**Propionylglycine**

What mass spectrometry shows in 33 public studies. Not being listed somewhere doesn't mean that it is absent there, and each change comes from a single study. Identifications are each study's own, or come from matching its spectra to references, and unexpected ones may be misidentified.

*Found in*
  blood plasma (Homo sapiens); 10 studies
  blood serum (Mus musculus); 5 studies
  feces (Homo sapiens); 3 studies
  blood plasma (Mus musculus); 3 studies
  blood serum (Homo sapiens); 2 studies
  liver (Mus musculus); 2 studies
  skeletal muscle (Bos taurus); 1 study
  fruit (Eriobotrya japonica); 1 study
  blood serum (Homo sapiens with Plasmodium falciparum); 1 study
  urine (Homo sapiens); 1 study
  liver (Macaca fascicularis); 1 study
  blood serum (Macaca fascicularis); 1 study
  hepatic portal vein serum (Macaca fascicularis); 1 study
  urine (Mus musculus); 1 study
  urine (Mus musculus with Bacteroides thetaiotaomicron with Collinsella aerofaciens with Eubacterium rectale with Parabacteroides distasonis with Edwardsiella tarda); 1 study
  urine (Mus musculus with Bacteroides thetaiotaomicron with Collinsella aerofaciens with Eubacterium rectale with Parabacteroides distasonis with Edwardsiella tarda with Clostridium sporogenes); 1 study
  blood plasma (Mus musculus with Plasmodium chabaudi); 1 study
  cecal contents (Mus musculus); 1 study
  feces (Mus musculus); 1 study
  CD8+ T cells (Mus musculus); 1 study
  rumen fluid (Ovis aries); 1 study
  fruit (Prunus armeniaca); 1 study
  blood plasma (Rattus norvegicus); 1 study
  feces (microbial community with Homo sapiens); 1 study
  seawater (microbial community); 1 study
  sea ice (microbial community); 1 study

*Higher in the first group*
  restraint stress (collected 45 min later) vs naive, in caecal contents of adult male conventional C57BL/6J mice: 2.4× (n=7)
  high-cellulose purified diet vs low-fiber purified diet, both with anti-PD-1, in feces of female C57BL/6J mice bearing subcutaneous tumors: 2.5× (n=6)
  high-cellulose purified diet with 1.9% inulin vs low-fiber purified diet, both with anti-PD-1, in feces of female C57BL/6J mice bearing subcutaneous tumors: 2.4× (n=6)
  high-cellulose purified diet with 8% inulin vs low-fiber purified diet, both with anti-PD-1, in feces of female C57BL/6J mice bearing subcutaneous tumors: 5.6× (n=6)

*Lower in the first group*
  db/db diabetic vs db/m control, both at daytime (ZT5), in EDTA blood plasma of 10-month-old male db/db mice vs EDTA blood plasma of 10-month-old male db/m mice: 3.4× (n=4)
  obesity without neuropathy vs lean controls, in blood plasma of obese adults vs blood plasma of lean adults without neuropathy: 1.9× (n=43)
  obese with neuropathy vs lean controls, in blood plasma of obese adults vs blood plasma of lean adults without neuropathy: 2× (n=43)
  antibiotic cocktail vs normal drinking water, both exposed to air, in serum of adult male C57BL/6J mice: 2.6× (n=7)
  G6pd knockout vs G6pd control, in activated splenic naive CD8+ T cells from male C57BL/6J mice, cultured with anti-CD3, anti-CD28 and IL-2 for 24 h: 1.9× (n=3)
  week 4 vs week 1 after diagnosis, in stool of people with primary Clostridioides difficile infection: 4.3× (n=36)